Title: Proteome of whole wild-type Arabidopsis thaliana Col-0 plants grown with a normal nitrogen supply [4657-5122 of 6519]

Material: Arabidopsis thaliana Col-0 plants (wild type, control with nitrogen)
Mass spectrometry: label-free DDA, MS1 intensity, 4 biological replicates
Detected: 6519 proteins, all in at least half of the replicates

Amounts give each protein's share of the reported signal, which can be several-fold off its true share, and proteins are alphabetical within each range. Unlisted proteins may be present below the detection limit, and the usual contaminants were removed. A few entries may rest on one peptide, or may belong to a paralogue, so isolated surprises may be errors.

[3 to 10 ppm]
Gene name	Protein
ABCB19	ABC transporter B family member 19
ACA2	Calcium-transporting ATPase 2, plasma membrane-type
ACP3	Acyl carrier protein 3, chloroplastic
At1g67950	RRM domain-containing protein
At1g68680	At1g68680
At1g72230	(thale cress) hypothetical protein
At2g44580	Zinc ion binding protein
At3g21215	RRM domain-containing protein
At3g51250	Senescence/dehydration-associated protein At3g51250
AT3G56430.1	AtTim21-like 2
At3g61490	Polygalacturonase Clade F 9
At3g62820	Pectinesterase inhibitor domain-containing protein
At4g00530	Uncharacterized protein
At4g04940	Transducin family protein / WD-40 repeat family protein
At4g08320	tetratricopeptide repeat 8
At4g11060	Single-stranded DNA-binding protein, mitochondrial
At4g11790	Uncharacterized protein AT4g11790
At4g14600	Bet1-like protein At4g14600
At4g28450	DDB1- and CUL4-associated factor 13
At4g39860	DUF4057 domain-containing protein
At5g23920	DUF7733 domain-containing protein
At5g26800	FUNCTIONS IN: molecular_function unknown
At5g41330	BTB/POZ domain-containing protein At5g41330
AT5G42070.1	
At5g42470	BRISC and BRCA1-A complex member 2
AT5G50530.1	
At5g51140	RNA pseudouridine synthase 7
At5g53330	(thale cress) hypothetical protein
AXL1	NEDD8-activating enzyme E1 regulatory subunit AXL
CAMTA5	Calmodulin-binding transcription activator 5
CBL6	Calcineurin B-like protein 6
CDC25	Dual specificity phosphatase Cdc25
COG0212	5-formyltetrahydrofolate cyclo-ligase-like protein COG0212
CPK1	Calcium-dependent protein kinase 1
CPN60A2	Chaperonin 60 subunit alpha 2, chloroplastic
DUF2	DUF724 domain-containing protein 2
EMB1417	Pentatricopeptide repeat-containing protein At4g21190
EMB506	Ankyrin repeat domain-containing protein EMB506, chloroplastic
EX2	Protein EXECUTER 2, chloroplastic
FKBP65	Peptidyl-prolyl cis-trans isomerase FKBP65
GPX3	Probable glutathione peroxidase 3, mitochondrial
HSP70-8	Heat shock 70 kDa protein 8
ISA1	Isoamylase 1, chloroplastic
JAL41	Jacalin-related lectin 41
MCM2	DNA replication licensing factor MCM2
MOB1A	MOB kinase activator-like 1A
MTERF6	Transcription termination factor MTERF6, chloroplastic/mitochondrial
NAT7	Nucleobase-ascorbate transporter 7
NUP214	Nuclear pore complex protein NUP214
NUP58	Nuclear pore complex protein NUP58
PAO	Pheophorbide a oxygenase, chloroplastic
PEP	RNA-binding KH domain-containing protein PEPPER
PES1	Phytyl ester synthase 1, chloroplastic
PLSP1	Chloroplast processing peptidase
PME1	Pectinesterase 1
PP2A7	Uncharacterized protein PHLOEM PROTEIN 2-LIKE A7
PPD3	PsbP domain-containing protein 3, chloroplastic
PVA22	Vesicle-associated protein 2-2
RAE1	Protein RAE1
RNE	Ribonuclease E/G-like protein, chloroplastic
SDR3b	Short-chain dehydrogenase reductase 3b
SRK2A	Serine/threonine-protein kinase SRK2A
SUVH1	Histone-lysine N-methyltransferase, H3 lysine-9 specific SUVH1
TOL2	TOM1-like protein 2
TOM6	Mitochondrial import receptor subunit TOM6 homolog
TYW1	S-adenosyl-L-methionine-dependent tRNA 4-demethylwyosine synthase
UBP1A	Oligouridylate-binding protein 1A
UMK2	Probable UMP-CMP kinase 2
WDL4	Protein WVD2-like 4

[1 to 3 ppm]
Gene	Protein
AAH	Allantoate deiminase
ABCG34	ABC transporter G family member 34
ABCG35	ABC transporter G family member 35
ACBP1	Acyl-CoA-binding domain-containing protein 1
AGD12	ADP-ribosylation factor GTPase-activating protein AGD12
AHP5	Histidine-containing phosphotransfer protein 5
AIH	Agmatine deiminase
AL3	PHD finger protein ALFIN-LIKE 3
AL7	PHD finger protein ALFIN-LIKE 7
ALDH22A1	Aldehyde dehydrogenase 22A1
AP3BA	AP3-complex subunit beta-A
AP3M	AP-3 complex subunit mu
AP5M	AP-5 complex subunit mu
APUM1	Pumilio homolog 1
ARAC3	Rac-like GTP-binding protein ARAC3
ASB1	Anthranilate synthase beta subunit 1, chloroplastic
ASHR2	Histone-lysine N-methyltransferase ASHR2
ASIL2	Trihelix transcription factor ASIL2
ASK10	SKP1-like protein 10
At1g02180	Ferredoxin-like protein
At1g03280	TFIIE-alpha 1
At1g03760	Prefoldin chaperone subunit family protein
At1g04350	1-aminocyclopropane-1-carboxylate oxidase homolog 6
At1g04680	Probable pectate lyase 1
At1g06840	Probable LRR receptor-like serine/threonine-protein kinase At1g06840
At1g07480	Uncharacterized protein
At1g09390	GDSL esterase/lipase At1g09390
At1g09900	Pentatricopeptide repeat-containing protein At1g09900
At1g13190	F3F19.21 protein
At1g14300	Protein HGH1 homolog
At1g15410	Uncharacterized protein At1g15410
AT1G15420.1	LANT-SPECIFIC COMPONENT OF THE PRE- rRNA PROCESSING COMPLEX1
At1g16810	(thale cress) hypothetical protein
At1g18180	3-oxo-5-alpha-steroid 4-dehydrogenase (DUF1295)
At1g18720	At1g18720/F6A14_17
At1g19690	At1g19690
At1g19880	PLASTICITY OF ROSETTE TO NITROGEN 1
AT1G24881.1	
AT1G25570.1	malectin-like domain (MLD)- and leucine-rich repeat (LRR)-containing protein 1
At1g28000	Pentatricopeptide repeat (PPR) superfamily protein
At1g29660	GDSL esterase/lipase At1g29660
At1g29840	Alpha/beta-Hydrolases superfamily protein
At1g31850	Probable methyltransferase PMT20
At1g35190	Fe2OG dioxygenase domain-containing protein
At1g35220	FAM91 carboxy-terminus protein
At1g36320	Uncharacterized protein
At1g43910	AAA-ATPase At1g43910
At1g48200	At1g48200
At1g48460	Uncharacterized protein
AT1G48620.1	high mobility group A5
AT1G49510.3	DELAYED PALE-GREENING1, embryo defective 1273
At1g49975	AT1G49975 protein
AT1G50520.1	cytochrome P450, family 705, subfamily A, polypeptide 27
AT1G53165.3	
At1g53430	Probable LRR receptor-like serine/threonine-protein kinase At1g53430
AT1G54380.1	
At1g58280	Phosphoglycerate mutase-like protein 2
At1g59520	(thale cress) hypothetical protein
At1g61710	Cysteine/Histidine-rich C1 domain family protein
At1g64330	At1g64330
At1g64490	(thale cress) hypothetical protein
At1g64760	Glucan endo-1,3-beta-glucosidase 8
At1g64930	cytochrome P450, family 87, subfamily A, polypeptide 7
At1g65560	Zinc-binding dehydrogenase family protein
At1g66180	Peptidase A1 domain-containing protein
At1g69210	(thale cress) hypothetical protein
AT1G70490.2	
At1g71790	F-actin-capping protein subunit beta
At1g75210	Cytosolic IMP-GMP specific 5-nucleotidase, putative
At1g76460	AT1G76460 protein
At1g77840	Probable eukaryotic translation initiation factor 5-2
At1g78860	EP1-like glycoprotein 4
At1g79260	Peroxynitrite isomerase Rv2717c
At1g80030	DNA J protein A7
At2g01755	DUF7734 domain-containing protein
At2g15220	Plant basic secretory protein (BSP) family protein
At2g16630	FUSED OUTER CUTICULAR LEDGE1
At2g16710	Iron-sulfur assembly protein IscA-like 1, mitochondrial
At2g21860	At2g21860/F7D8.18
AT2G23670.1	homolog of Synechocystis YCF37
At2g27900	AT2G27900 protein
At2g28450	Zinc finger CCCH domain-containing protein 24
At2g31240	Putative kinesin light chain
At2g36885	Expressed protein
At2g37990	Ribosome biogenesis regulatory protein homolog
At2g38180	GDSL esterase/lipase At2g38180
At2g44360	Ecotropic viral integration site protein
At2g45640	Histone deacetylase complex subunit SAP18
At2g47680	DExH-box ATP-dependent RNA helicase DExH8
At3g04490	Exportin-4
At3g05180	GDSL esterase/lipase At3g05180
At3g05280	Protein YIP
At3g05500	REF/SRPP-like protein At3g05500
At3g05520	F-actin-capping protein subunit alpha
At3g09100	mRNA guanylyltransferase
At3g11402	Cysteine/Histidine-rich C1 domain family protein
At3g11560	Uncharacterized protein At3g11560
At3g12130	Zinc finger CCCH domain-containing protein 36
AT3G12480.1	nuclear factor Y, subunit C11
AT3G13200.1	EMBRYO DEFECTIVE 2769
At3g13224	RNA-binding glycine-rich protein D3
At3g13230	At3g13230
At3g13990	GBF-interacting protein 1 N-terminal domain-containing protein
At3g17365	S-adenosyl-L-methionine-dependent methyltransferases superfamily protein
At3g17780	Endoplasmic reticulum transmembrane protein
At3g17930	Defective Accumulation of Cytochrome b6/f complex
At3g20100	cytochrome P450, family 705, subfamily A, polypeptide 19
At3g24255	RNA-directed DNA polymerase (Reverse transcriptase)-related family protein
At3g25290	Cytochrome b561 and DOMON domain-containing protein At3g25290
At3g25750	Putative F-box protein At3g25750
At3g28760	3-dehydroquinate synthase
At3g45740	Hydrolase family protein / HAD-superfamily protein
At3g49320	Metal-dependent protein hydrolase
At3g51330	Eukaryotic aspartyl protease family protein
At3g52470	(thale cress) hypothetical protein
At3g52570	AT3g52570/F22O6_50
AT3G53400.1	
At3g58640	non-specific serine/threonine protein kinase
At3g59650	Large ribosomal subunit protein mL43
At3g61200	Thioesterase domain-containing protein
At3g62580	Late embryogenesis abundant protein (LEA) family protein
At4g00780	MATH domain-containing protein
At4g01883	Coenzyme Q-binding protein COQ10 START domain-containing protein
At4g02725	At4g02725
At4g04180	P-loop containing nucleoside triphosphate hydrolases superfamily protein
At4g09760	Probable choline kinase 3
At4g12310	cytochrome P450, family 706, subfamily A, polypeptide 5
At4g13500	At4g13500
At4g15930	Dynein light chain
At4g15955	Alpha/beta-Hydrolases superfamily protein
AT4G15960.1	
At4g16770	2-oxoglutarate (2OG) and Fe(II)-dependent oxygenase superfamily protein
AT4G17140.3	
At4g18465	Probable pre-mRNA-splicing factor ATP-dependent RNA helicase DEAH9
At4g23895	AT4G23895 protein
At4g24290	MACPF domain-containing protein At4g24290
At4g27740	Protein yippee-like At4g27740
At4g29400	Oxidoreductase/transition metal ion-binding protein (DUF3531)
AT4G29520.1	Sensitive to Salt1
At4g30600	AT4g30600/F17I23_60
At4g32590	2Fe-2S ferredoxin-type domain-containing protein
At4g34412	At4g34412
At4g38410	At4g38410
AT5G01400.1	ENHANCED SILENCING PHENOTYPE 4
At5g02130	Short and Swollen Root 1
At5g02160	FtsH5 Interacting Protein
AT5G02710.3	
At5g02940	Putative ion channel POLLUX-like 1
AT5G03880.1	
At5g04600	(thale cress) hypothetical protein
At5g07360	Amidase family protein
At5g07900	(thale cress) hypothetical protein
At5g10290	Probable LRR receptor-like serine/threonine-protein kinase At5g10290
At5g10780	ER membrane protein complex subunit 4
At5g11890	EMBRYO DEFECTIVE 3135
At5g14170	SWI/SNF complex component SNF12 homolog
At5g15750	U3 small nucleolar ribonucleoprotein protein IMP3
At5g15910	NAD(P)-binding Rossmann-fold superfamily protein
At5g16810	Protein kinase domain-containing protein
At5g16870	peptidyl-tRNA hydrolase
AT5G17170.1	enhancer of sos3-1
At5g19240	Uncharacterized GPI-anchored protein At5g19240
At5g19540	DWARF AND YELLOW 1
At5g24760	Alcohol dehydrogenase-like 6
At5g34940	Heparanase-like protein 3
At5g35200	Putative clathrin assembly protein At5g35200
At5g38840	FHA domain-containing protein
At5g45590	(thale cress) hypothetical protein
At5g48840	Pantoate--beta-alanine ligase
At5g55125	Ribosomal protein L31
At5g55140	Large ribosomal subunit protein uL30m
AT5G55210.1	Hygromycin-Sensitive 1
At5g55970	Drought-Responsive RING Protein 1
At5g63100	S-adenosyl-L-methionine-dependent methyltransferases superfamily protein
At5g63440	UPF0235 protein At5g63440
At5g64180	Tropomyosin
At5g64816	Uncharacterized protein At5g64816
At5g65350	Histone H3-like 5
At5g66550	Maf-like protein
At5g67220	tRNA-dihydrouridine(16/17) synthase [NAD(P)(+)]
ATTI6	Defensin-like protein 197
ATXR3	Histone-lysine N-methyltransferase ATXR3
AUX1	Auxin transporter protein 1
AVT6A	Amino acid transporter AVT6A
BAK1	BRASSINOSTEROID INSENSITIVE 1-associated receptor kinase 1
BAM5	Beta-amylase 5
BGAL10	Beta-galactosidase 10
BGLU19	Beta-glucosidase 19
BGLU30	Beta-glucosidase 30
BGLU8	Beta-glucosidase 8
BHLH78	Transcription factor bHLH78
BRM	ATP-dependent helicase BRM
BUB3.1	Mitotic checkpoint protein BUB3.1
C/VIF2	Cell wall / vacuolar inhibitor of fructosidase 2
CALS2	Callose synthase 2
CASP1	Casparian strip membrane protein 1
CAX1	Vacuolar cation/proton exchanger 1
CB5LP	Cytochrome B5-like protein
CBC2	Serine/threonine-protein kinase 52
CBSDUF2	DUF21 domain-containing protein At4g14230
CDKB1-2	Cyclin-dependent kinase B1-2
CERK1	Chitin elicitor receptor kinase 1
CHS	Chalcone synthase
CID7	Polyadenylate-binding protein-interacting protein 7
CIP7	COP1-interacting protein 7
CKL8	Casein kinase 1-like protein 8
CLSC5	Probable methyltransferase At1g29790
CNX2	GTP 3',8-cyclase, mitochondrial
COB	Protein COBRA
COG8	Conserved oligomeric Golgi complex subunit 8
COX15	Heme A synthase COX15
CPN60B4	Chaperonin 60 subunit beta 4, chloroplastic
CRK2	Cysteine-rich receptor-like protein kinase 2
CRRSP38	Cysteine-rich repeat secretory protein 38
CRTISO	Prolycopene isomerase, chloroplastic
CRWN3	Protein CROWDED NUCLEI 3
CTL1	Chitinase-like protein 1
CYP63	Peptidyl-prolyl cis-trans isomerase CYP63
CYP71B15	Bifunctional dihydrocamalexate synthase/camalexin synthase
CYP89A9	Cytochrome P450 89A9
DCR	BAHD acyltransferase DCR
DEGP5	Protease Do-like 5, chloroplastic
DES1	Bifunctional cystathionine gamma-lyase/cysteine synthase
DHAPRD	Glycerol-3-phosphate dehydrogenase [NAD(+)] 1, chloroplastic
DHFS	Dihydrofolate synthetase
DIR20	Dirigent protein 20
DRT100	DNA damage-repair/toleration protein DRT100
ECA4	Calcium-transporting ATPase 4, endoplasmic reticulum-type
ENDO5	Endonuclease 5
ENGASE2	Cytosolic endo-beta-N-acetylglucosaminidase 2
ENT1	Equilibrative nucleotide transporter 1
ERF084	Ethylene-responsive transcription factor ERF084
EX1	Protein EXECUTER 1, chloroplastic
EXO70B1	Exocyst complex component EXO70B1
EYA	Protein phosphatase EYA
FAD7	sn-2 acyl-lipid omega-3 desaturase (ferredoxin), chloroplastic
FER2	Ferritin-2, chloroplastic
FH20	Formin-like protein 20
FKBP17-2	Peptidyl-prolyl cis-trans isomerase FKBP17-2, chloroplastic
FKBP20-1	Peptidyl-prolyl cis-trans isomerase FKBP20-1
FLA16	Fasciclin-like arabinogalactan protein 16
FLS1	Flavonol synthase/flavanone 3-hydroxylase
FOLD1	Bifunctional protein FolD 1, mitochondrial
FTB	Protein farnesyltransferase subunit beta
FZL	Probable transmembrane GTPase FZO-like, chloroplastic
GA2	Ent-kaur-16-ene synthase, chloroplastic
GB210	Nuclear pore complex protein GP210
GBF1	G-box-binding factor 1
GIF2	GRF1-interacting factor 2
GLCAT14A	Beta-glucuronosyltransferase GlcAT14A
GMII	Alpha-mannosidase 2
GNA1	Glucosamine 6-phosphate N-acetyltransferase
GPX5	Probable glutathione peroxidase 5
GRXS2	Monothiol glutaredoxin-S2
GSTU10	Glutathione S-transferase U10
GSTU14	Glutathione S-transferase U14
HAG3	Elongator complex protein 3
HHT1	Omega-hydroxypalmitate O-feruloyl transferase
HIPP25	Heavy metal-associated isoprenylated plant protein 25
HIR4	Hypersensitive-induced response protein 4
IMPA9	Importin subunit alpha-9
INVA	Alkaline/neutral invertase A, mitochondrial
IOS1	LRR receptor-like serine/threonine-protein kinase IOS1
IP5P3	Type IV inositol polyphosphate 5-phosphatase 3
IQD28	Protein IQ-DOMAIN 28
IQD31	Protein IQ-DOMAIN 31
IREH1	Probable serine/threonine protein kinase IREH1
JMJ21	Lysine-specific demethylase JMJ21
KCS19	3-ketoacyl-CoA synthase 19
KIN13B	Kinesin-like protein KIN-13B
KIN14A	Kinesin-like protein KIN-14A
KUA1	Transcription factor KUA1
LAC7	Laccase-7
LIS	U4/U6 small nuclear ribonucleoprotein PRP4-like protein
LPXK	Probable tetraacyldisaccharide 4'-kinase, mitochondrial
LQY1	Protein disulfide-isomerase LQY1, chloroplastic
LST8-1	Target of rapamycin complex subunit LST8-1
MAEA	Protein MAEA homolog
MCM5	DNA replication licensing factor MCM5
MEE14	CCG-binding protein 1
MEE23	Monolignol oxidoreductase AtBBE-like 15
MEFG1	Elongation factor G-1, mitochondrial
MGL	Methionine gamma-lyase
MKK5	Mitogen-activated protein kinase kinase 5
MLO2	MLO-like protein 2
MNS2	Mannosyl-oligosaccharide 1,2-alpha-mannosidase MNS2
MON1	Vacuolar fusion protein MON1 homolog
MTERF8	Transcription termination factor MTERF8, chloroplastic
MVD2	Diphosphomevalonate decarboxylase MVD2, peroxisomal
MYB88	Transcription factor MYB88
NDB1	External alternative NAD(P)H-ubiquinone oxidoreductase B1, mitochondrial
ndhH	NAD(P)H-quinone oxidoreductase subunit H, chloroplastic
NHD1	Sodium/proton antiporter 1
NHX2	Sodium/hydrogen exchanger 2
NOC4	Protein NUCLEOLAR COMPLEX ASSOCIATED 4
NOF1	Protein NUCLEOLAR FACTOR 1
NOI4	Protein NOI4
NPF2.11	Protein NRT1/ PTR FAMILY 2.11
NPGR2	Protein NPGR2
NUDT20	Nudix hydrolase 20, chloroplastic
P4H4	Probable prolyl 4-hydroxylase 4
PAI2	N-(5'-phosphoribosyl)anthranilate isomerase 2, chloroplastic
PAL4	Phenylalanine ammonia-lyase 4
PAS1	Peptidyl-prolyl cis-trans isomerase PASTICCINO1
PAT24	Protein S-acyltransferase 24
PCN	WD repeat-containing protein PCN
PDIL5-4	Protein disulfide-isomerase 5-4
PDL2	Pterin-4-alpha-carbinolamine dehydratase 2, mitochondrial
PER59	Peroxidase 59
PEX22	Peroxisome biogenesis protein 22
PHOT2	Phototropin-2
PI4KA1	Phosphatidylinositol 4-kinase alpha 1
PID	Protein kinase PINOID
PIS1	CDP-diacylglycerol--inositol 3-phosphatidyltransferase 1
PKL	CHD3-type chromatin-remodeling factor PICKLE
PMEI7	Pectinesterase inhibitor 7
PNP2	Polyribonucleotide nucleotidyltransferase 2, mitochondrial
PNSL3	Photosynthetic NDH subunit of lumenal location 3, chloroplastic
PP16-1	16 kDa phloem protein 1
PPCS1	Phosphopantothenate--cysteine ligase 1
PPX1	Serine/threonine-protein phosphatase PP-X isozyme 1
PRP4	Proline-rich protein 4
PRP40A	Pre-mRNA-processing protein 40A
PRT1	E3 ubiquitin-protein ligase PRT1
PRT6	E3 ubiquitin-protein ligase PRT6
PTC52	Protochlorophyllide-dependent translocon component 52, chloroplastic
PTI11	PTI1-like tyrosine-protein kinase 1
PU1	Pullulanase 1, chloroplastic
PVA21	Vesicle-associated protein 2-1
QUA3	Probable pectin methyltransferase QUA3
RABC2A	Ras-related protein RABC2a
RABE1D	Ras-related protein RABE1d
RABG3E	Ras-related protein RABG3e
RAF20	RAF-like serine/threonine-protein kinase 20
RBL	Protein RBL
RBM25	RNA-binding motif protein 25
RECA	DNA repair protein recA homolog 1, chloroplastic
RECG1	ATP-dependent DNA helicase homolog RECG1, chloroplastic/mitochondrial
RER1C	Protein RER1C
RICE1	Protein RISC-INTERACTING CLEARING 3'-5' EXORIBONUCLEASE 1
RKL1	Probable inactive receptor kinase At1g48480
RLT1	Homeobox-DDT domain protein RLT1
RMD5	Protein RMD5 homolog
RPA3B	Replication protein A 14 kDa subunit B
RPI2	Probable ribose-5-phosphate isomerase 2
RPS16-2	Small ribosomal subunit protein bS16m/bS16c
RRA3	Arabinosyltransferase RRA3
RRP6L2	Protein RRP6-like 2
S-ACP-DES1	Stearoyl-[acyl-carrier-protein] 9-desaturase 1, chloroplastic
SAMC1	S-adenosylmethionine carrier 1, chloroplastic/mitochondrial
SBTI1.1	Subtilisin-like protease SBT1.1
SCC3	Sister-chromatid cohesion protein 3
SCY1	Preprotein translocase subunit SCY1, chloroplastic
SCYL2B	SCY1-like protein 2 B
SEH1	Protein SEH1
SFR2	Galactolipid galactosyltransferase SFR2, chloroplastic
SH3P1	SH3 domain-containing protein 1
SH3P3	SH3 domain-containing protein 3
SIS8	Probable serine/threonine-protein kinase SIS8
SLP2	Shewanella-like protein phosphatase 2
SMAP1	Small acidic protein 1
SOT11	Cytosolic sulfotransferase 11
SPPL3	Signal peptide peptidase-like 3
SQD2	Sulfoquinovosyl transferase SQD2
SSL4	Protein STRICTOSIDINE SYNTHASE-LIKE 4
SSL5	Protein STRICTOSIDINE SYNTHASE-LIKE 5
STL1	Probable glycosyltransferase STELLO1
STP1	Sugar transport protein 1
SUC1	Sucrose transport protein SUC1
SWO1	Protein SWOLLEN 1
SYP131	Putative syntaxin-131
SYP61	Syntaxin-61
TFCE	Tubulin-folding cofactor E
TFIIA-S	Transcription initiation factor IIA subunit 2
TGD2	Protein TRIGALACTOSYLDIACYLGLYCEROL 2, chloroplastic
TGG4	Myrosinase 4
THO2	THO complex subunit 2
TIP2-2	Probable aquaporin TIP2-2
TNO1	Trans-Golgi network-localized SYP41-interacting protein 1
TON1B	Protein TONNEAU 1b
TOPP1	Serine/threonine-protein phosphatase PP1 isozyme 1
TPR4	Topless-related protein 4
TPS30	Terpenoid synthase 30
UGT74E2	UDP-glycosyltransferase 74E2
UGT75C1	UDP-glycosyltransferase 75C1
UGT79B8	UDP-glycosyltransferase 79B8
UKL1	Uridine/cytidine kinase UKL1, chloroplastic
ULP2B	Probable ubiquitin-like-specific protease 2B
UXS6	UDP-glucuronic acid decarboxylase 6
VHA-B3	V-type proton ATPase subunit B3
VPS15	Serine/threonine-protein kinase VPS15
VPS39	Vacuolar sorting protein 39
VSR3	Vacuolar-sorting receptor 3
VTE6	Protein VTE6, chloroplastic
WCRKC1	Thioredoxin-like 3-1, chloroplastic
WPP1	WPP domain-containing protein 1
YAO	U3 snoRNP-associated protein-like YAO